Lipase (LIPA), Macaca mulatta

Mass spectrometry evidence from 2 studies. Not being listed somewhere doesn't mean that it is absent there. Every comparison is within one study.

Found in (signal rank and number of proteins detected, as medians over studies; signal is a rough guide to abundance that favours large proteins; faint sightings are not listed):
* adrenal gland; rank 520 of 7100 (1 study)
* spleen; rank 830 of 6400 (1 study)
* cecum; rank 840 of 6500 (1 study)
* ileocecum; rank 950 of 5300 (1 study)
* stomach; rank 1100 of 6600 (1 study)
* seminal plasma; rank 760 of 1600 (1 study)
* pituitary gland; rank 1700 of 7200 (1 study)
* pancreas; rank 1500 of 5300 (1 study)
* lung; rank 1700 of 6200 (1 study)
* kidney; rank 1800 of 5900 (1 study)
* duodenum; rank 1900 of 5900 (1 study)
* ovary; rank 1900 of 4400 (1 study)
* thymus; rank 2400 of 6800 (1 study)
* hippocampus; rank 2300 of 5800 (1 study)
* hypothalamus; rank 2500 of 6100 (1 study)
* thyroid gland; rank 2400 of 5000 (1 study)
* supramarginal gyrus; rank 3400 of 6200 (1 study)
* aortic arch; rank 3000 of 4800 (1 study)
* liver; rank 3200 of 4900 (1 study)
* fallopian tube; rank 3900 of 6400 (1 study)